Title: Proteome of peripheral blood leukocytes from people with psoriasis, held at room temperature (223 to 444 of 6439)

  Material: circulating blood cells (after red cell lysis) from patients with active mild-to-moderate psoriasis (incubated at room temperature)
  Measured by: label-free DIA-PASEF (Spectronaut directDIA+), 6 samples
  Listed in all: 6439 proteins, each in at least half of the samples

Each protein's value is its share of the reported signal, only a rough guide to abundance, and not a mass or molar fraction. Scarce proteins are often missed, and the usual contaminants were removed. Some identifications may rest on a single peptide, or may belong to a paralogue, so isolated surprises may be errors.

  MIF (Macrophage migration inhibitory factor); 0.067%
  PEBP1 (Phosphatidylethanolamine-binding protein 1); 0.066%
  AHCY (Adenosylhomocysteinase); 0.066%
  VASP (Vasodilator-stimulated phosphoprotein); 0.066%
  EPX (Eosinophil peroxidase); 0.066%
  CD63 (CD63 antigen); 0.065%
  XRCC5 (X-ray repair cross-complementing protein 5); 0.064%
  RNPEP (Aminopeptidase B); 0.064%
  IGHG2 (Immunoglobulin heavy constant gamma 2); 0.064%
  COX5B (Cytochrome c oxidase subunit 5B, mitochondrial); 0.063%
  ANP32B (Acidic leucine-rich nuclear phosphoprotein 32 family member B); 0.063%
  PGM2 (Phosphopentomutase); 0.062%
  THBS1 (Thrombospondin-1); 0.062%
  ADSS2 (Adenylosuccinate synthetase isozyme 2); 0.062%
  IFITM1/IFITM3/IFITM2 (Interferon-induced transmembrane protein 1); 0.061%
  SOD1 (Superoxide dismutase [Cu-Zn]); 0.061%
  YWHAQ (14-3-3 protein theta); 0.06%
  EZR (Ezrin); 0.06%
  YWHAG (14-3-3 protein gamma); 0.059%
  TMPO (Lamina-associated polypeptide 2, isoform alpha); 0.058%
  LASP1 (LIM and SH3 domain protein 1); 0.058%
  HP1BP3 (Heterochromatin protein 1-binding protein 3); 0.058%
  YWHAH (14-3-3 protein eta); 0.058%
  CCT8 (T-complex protein 1 subunit theta); 0.058%
  PGLS (6-phosphogluconolactonase); 0.057%
  CAPZA1 (F-actin-capping protein subunit alpha-1); 0.057%
  HNRNPH1 (Heterogeneous nuclear ribonucleoprotein H); 0.057%
  UBE2N (Ubiquitin-conjugating enzyme E2 N); 0.057%
  CYBA (Cytochrome b-245 light chain); 0.056%
  GNG2 (Guanine nucleotide-binding protein G(I)/G(S)/G(O) subunit gamma-2); 0.056%
  SOD2 (Superoxide dismutase [Mn], mitochondrial); 0.055%
  AK2 (Adenylate kinase 2, mitochondrial); 0.055%
  GMFG (Glia maturation factor gamma); 0.055%
  PRDX3 (Thioredoxin-dependent peroxide reductase, mitochondrial); 0.055%
  GYG1 (Glycogenin-1); 0.055%
  SRI (Sorcin); 0.055%
  FGG (Fibrinogen gamma chain); 0.055%
  STMN2 (Stathmin-2); 0.055%
  FCGR3A (Fc gamma receptor IIIa); 0.055%
  PCBP2 (Poly(rC) binding protein 2); 0.054%
  EEF1G (Elongation factor 1-gamma); 0.054%
  PGM1 (Phosphoglucomutase-1); 0.054%
  EHD1 (EH domain-containing protein 1); 0.053%
  HSP90AA4P (Putative heat shock protein HSP 90-alpha A4); 0.052%
  NAGK (N-acetyl-D-glucosamine kinase); 0.052%
  DDT (D-dopachrome decarboxylase); 0.051%
  PGLYRP1 (Peptidoglycan recognition protein 1); 0.051%
  ACLY (ATP-citrate synthase); 0.05%
  HDGF (Hepatoma-derived growth factor); 0.05%
  CD47 (Leukocyte surface antigen CD47); 0.05%
  TSN (Translin); 0.05%
  PYCARD (Apoptosis-associated speck-like protein containing a CARD); 0.05%
  PDIA6 (Protein disulfide-isomerase A6); 0.049%
  ICAM3 (Intercellular adhesion molecule 3); 0.049%
  SUB1 (Activated RNA polymerase II transcriptional coactivator p15); 0.049%
  NHERF1 (Na(+)/H(+) exchange regulatory cofactor NHE-RF1); 0.049%
  CYRIB (CYFIP-related Rac1 interactor B); 0.049%
  PPIH (Peptidyl-prolyl cis-trans isomerase H); 0.049%
  CEACAM8 (Cell adhesion molecule CEACAM8); 0.049%
  LSP1 (Lymphocyte-specific protein 1); 0.048%
  LMNA (Prelamin-A/C); 0.047%
  ARL8B (ADP-ribosylation factor-like protein 8B); 0.047%
  BST1 (ADP-ribosyl cyclase/cyclic ADP-ribose hydrolase 2); 0.047%
  TUBA4A (Tubulin alpha-4A chain); 0.047%
  HCLS1 (Hematopoietic lineage cell-specific protein); 0.047%
  KPNB1 (Importin subunit beta-1); 0.047%
  CHI3L1 (Chitinase-3-like protein 1); 0.047%
  GLOD4 (Glyoxalase domain containing 4); 0.046%
  SRSF3 (Serine/arginine-rich splicing factor 3); 0.046%
  IDH2 (Isocitrate dehydrogenase [NADP], mitochondrial); 0.046%
  H2AZ1/H2AZ2 (Histone H2A.Z); 0.046%
  CTSD (Cathepsin D); 0.046%
  APEX1 (DNA repair nuclease/redox regulator APEX1); 0.046%
  GRN (Progranulin); 0.045%
  BIN2 (Bridging integrator 2); 0.045%
  FMNL1 (Formin-like protein 1); 0.045%
  FKBP1A (Peptidyl-prolyl cis-trans isomerase FKBP1A); 0.045%
  RP2 (Protein XRP2); 0.044%
  PSMB4 (Proteasome subunit beta type-4); 0.044%
  PSMA7 (Proteasome subunit alpha type-7); 0.044%
  CAPNS1 (Calpain small subunit 1); 0.044%
  RPL6 (Large ribosomal subunit protein eL6); 0.043%
  PSMA6 (Proteasome subunit alpha type-6); 0.043%
  ATP6V1B2 (V-type proton ATPase subunit B, brain isoform); 0.043%
  ESRRB (Steroid hormone receptor ERR2); 0.043%
  ATP8A1 (Phospholipid-transporting ATPase IA); 0.043%
  IDH1 (Isocitrate dehydrogenase [NADP] cytoplasmic); 0.043%
  ARPC3 (Actin-related protein 2/3 complex subunit 3); 0.043%
  ESD (S-formylglutathione hydrolase); 0.043%
  SPTAN1 (Spectrin alpha chain, non-erythrocytic 1); 0.043%
  ALOX5AP (Arachidonate 5-lipoxygenase-activating protein); 0.043%
  HNRNPL (Heterogeneous nuclear ribonucleoprotein L); 0.043%
  SH3BP1 (SH3 domain-binding protein 1); 0.043%
  SQOR (Sulfide:quinone oxidoreductase, mitochondrial); 0.042%
  XRCC6 (X-ray repair cross-complementing protein 6); 0.042%
  IL16 (Pro-interleukin-16); 0.042%
  VPS35 (Vacuolar protein sorting-associated protein 35); 0.042%
  NCL (Nucleolin); 0.041%
  HSPA9 (Stress-70 protein, mitochondrial); 0.041%
  RTN4 (Reticulon-4); 0.041%
  CLTC (Clathrin heavy chain 1); 0.041%
  CHIT1 (Chitotriosidase-1); 0.041%
  CYP4F3 (Cytochrome P450 4F3); 0.041%
  CPNE1 (Copine-1); 0.04%
  ORM1 (Alpha-1-acid glycoprotein 1); 0.04%
  CCT3 (T-complex protein 1 subunit gamma); 0.04%
  APRT (Adenine phosphoribosyltransferase); 0.04%
  ITGB3 (Integrin beta-3); 0.04%
  FABP5 (Fatty acid-binding protein 5); 0.04%
  ANXA4 (Annexin A4); 0.04%
  HNRNPM (Heterogeneous nuclear ribonucleoprotein M); 0.04%
  MYO1F (Unconventional myosin-If); 0.039%
  WAS (Actin nucleation-promoting factor WAS); 0.039%
  NCF1 (Neutrophil cytosol factor 1); 0.039%
  SEPTIN7 (Septin-7); 0.039%
  ACTG1 (Actin gamma 1); 0.039%
  ERH (Enhancer of rudimentary homolog); 0.039%
  CLC (Galectin-10); 0.038%
  RPLP2 (Large ribosomal subunit protein P2); 0.038%
  ANP32E (Acidic leucine-rich nuclear phosphoprotein 32 family member E); 0.038%
  TRA2A (Transformer-2 protein homolog alpha); 0.038%
  RAB1B (Ras-related protein Rab-1B); 0.038%
  FGA (Fibrinogen alpha chain); 0.038%
  PRKCSH (Glucosidase 2 subunit beta); 0.038%
  CYB5R3 (NADH-cytochrome b5 reductase 3); 0.038%
  SRSF7 (Serine/arginine-rich splicing factor 7); 0.038%
  LMNB2 (Lamin-B2); 0.038%
  RPS19 (Small ribosomal subunit protein eS19); 0.038%
  SET (Protein SET); 0.037%
  PTBP1 (Polypyrimidine tract-binding protein 1); 0.037%
  CYCS (Cytochrome c); 0.037%
  TYMP (Thymidine phosphorylase); 0.037%
  TF (Serotransferrin); 0.037%
  RPS3 (Small ribosomal subunit protein uS3); 0.037%
  HBG1 (Hemoglobin subunit gamma-1); 0.037%
  PLEK (Pleckstrin); 0.037%
  UBE2I (SUMO-conjugating enzyme UBC9); 0.036%
  TBCA (Tubulin-specific chaperone A); 0.036%
  NAPA (Alpha-soluble NSF attachment protein); 0.036%
  HNRNPA3 (Heterogeneous nuclear ribonucleoprotein A3); 0.036%
  PCIF1 (mRNA (2'-O-methyladenosine-N(6)-)-methyltransferase); 0.035%
  UNC13D (Protein unc-13 homolog D); 0.035%
  FGB (Fibrinogen beta chain); 0.035%
  ARHGAP1 (Rho GTPase-activating protein 1); 0.035%
  PRAM1 (PML-RARA-regulated adapter molecule 1); 0.035%
  MAPK1 (Mitogen-activated protein kinase 1); 0.035%
  ASAH1 (Acid ceramidase); 0.035%
  SPTA1 (Spectrin alpha chain, erythrocytic 1); 0.035%
  RPS18 (Small ribosomal subunit protein uS13); 0.035%
  SEPTIN9 (Septin-9); 0.035%
  TOR1AIP1 (Torsin-1A-interacting protein 1); 0.034%
  FLOT1 (Flotillin-1); 0.034%
  RPL7 (Large ribosomal subunit protein uL30); 0.034%
  SLC2A3 (Solute carrier family 2, facilitated glucose transporter member 3); 0.034%
  WIPF1 (WAS/WASL-interacting protein family member 1); 0.034%
  BLVRA (Biliverdin reductase A); 0.034%
  ALOX5 (Polyunsaturated fatty acid 5-lipoxygenase); 0.034%
  LYPLA1 (Acyl-protein thioesterase 1); 0.034%
  RPSA (Small ribosomal subunit protein uS2); 0.034%
  UGT2B4 (UDP-glucuronosyltransferase 2B4); 0.034%
  CDC37 (Hsp90 co-chaperone Cdc37); 0.034%
  H1-0 (Histone H1.0); 0.034%
  OSTF1 (Osteoclast-stimulating factor 1); 0.034%
  DBI (Acyl-CoA-binding protein); 0.034%
  RNPEPL1 (Aminopeptidase RNPEPL1); 0.033%
  PPP2CB (Serine/threonine-protein phosphatase 2A catalytic subunit beta isoform); 0.033%
  APOA1 (Apolipoprotein A-I); 0.033%
  XYLT1 (Xylosyltransferase 1); 0.033%
  ETHE1 (Persulfide dioxygenase ETHE1, mitochondrial); 0.033%
  RPS6 (40S ribosomal protein S6); 0.033%
  CCT4 (T-complex protein 1 subunit delta); 0.033%
  COX4I1 (Cytochrome c oxidase subunit 4 isoform 1, mitochondrial); 0.033%
  GRB2 (Growth factor receptor-bound protein 2); 0.033%
  RAB31 (Ras-related protein Rab-31); 0.033%
  UBE2L3 (Ubiquitin-conjugating enzyme E2 L3); 0.033%
  CTSZ (Cathepsin Z); 0.032%
  SNRPD2 (Small nuclear ribonucleoprotein Sm D2); 0.032%
  KTN1 (Kinectin); 0.032%
  MVP (Major vault protein); 0.032%
  TPD52L2 (Tumor protein D54); 0.032%
  CD44 (CD44 antigen); 0.032%
  SPTB (Spectrin beta chain, erythrocytic); 0.032%
  SERPINA1 (Serpin family A member 1); 0.032%
  RHOG (Rho-related GTP-binding protein RhoG); 0.032%
  ACADVL (Very long-chain specific acyl-CoA dehydrogenase, mitochondrial); 0.032%
  ILF3 (Interleukin enhancer-binding factor 3); 0.032%
  LMAN2 (Vesicular integral-membrane protein VIP36); 0.032%
  CTSS (Cathepsin S); 0.032%
  TMX1 (Thioredoxin-related transmembrane protein 1); 0.032%
  VNN2 (Pantetheine hydrolase VNN2); 0.032%
  RACK1 (Small ribosomal subunit protein RACK1); 0.032%
  PSMA1 (Proteasome subunit alpha type-1); 0.032%
  APBB1IP (Amyloid beta A4 precursor protein-binding family B member 1-interacting protein); 0.031%
  CNDP2 (Cytosolic non-specific dipeptidase); 0.031%
  GANAB (Neutral alpha-glucosidase AB); 0.031%
  ST13 (Hsc70-interacting protein); 0.031%
  FYB1 (FYN-binding protein 1); 0.031%
  CFP (Properdin); 0.031%
  DDOST (Dolichyl-diphosphooligosaccharide--protein glycosyltransferase 48 kDa subunit); 0.031%
  CCT6A (T-complex protein 1 subunit zeta); 0.031%
  RPLP0 (Large ribosomal subunit protein uL10); 0.031%
  RPS12 (Small ribosomal subunit protein eS12); 0.031%
  AMPD3 (AMP deaminase 3); 0.031%
  STK10 (Serine/threonine-protein kinase 10); 0.03%
  PSMA5 (Proteasome subunit alpha type-5); 0.03%
  PDCD10 (Programmed cell death protein 10); 0.03%
  PDCD6IP (Programmed cell death 6-interacting protein); 0.03%
  SPTBN1 (Spectrin beta chain, non-erythrocytic 1); 0.03%
  HPRT1 (Hypoxanthine-guanine phosphoribosyltransferase); 0.03%
  IQGAP2 (Ras GTPase-activating-like protein IQGAP2); 0.03%
  SRSF1 (Serine/arginine-rich splicing factor 1); 0.03%
  ANK1 (Ankyrin-1); 0.03%
  COX7A2 (Cytochrome c oxidase subunit 7A2, mitochondrial); 0.03%
  HNRNPR (Heterogeneous nuclear ribonucleoprotein R); 0.03%
  DIAPH1 (Protein diaphanous homolog 1); 0.03%
  MAPRE1 (Microtubule-associated protein RP/EB family member 1); 0.029%
  SLC25A5 (ADP/ATP translocase 2); 0.029%
  HEBP2 (Heme-binding protein 2); 0.029%
  SFPQ (Splicing factor, proline- and glutamine-rich); 0.029%
  COX5A (Cytochrome c oxidase subunit 5A, mitochondrial); 0.029%
  PLP2 (Proteolipid protein 2); 0.029%
  BCAP31 (B-cell receptor-associated protein 31); 0.029%